== rps11 (Small ribosomal subunit protein uS11c) in Phaeodactylum tricornutum ==

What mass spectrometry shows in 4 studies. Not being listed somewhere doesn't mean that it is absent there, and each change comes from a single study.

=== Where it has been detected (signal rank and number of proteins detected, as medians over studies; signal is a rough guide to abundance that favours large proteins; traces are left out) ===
• cultured cells | rank 690 of 3100 (4 studies, 200 to 1500)
• cultured cells (Phaeodactylum tricornutum with Rhodophyticola sp.) | rank 1400 of 4600 (1 study)
• cultured cells (Phaeodactylum tricornutum with Marinobacter sp.) | rank 1500 of 4300 (1 study)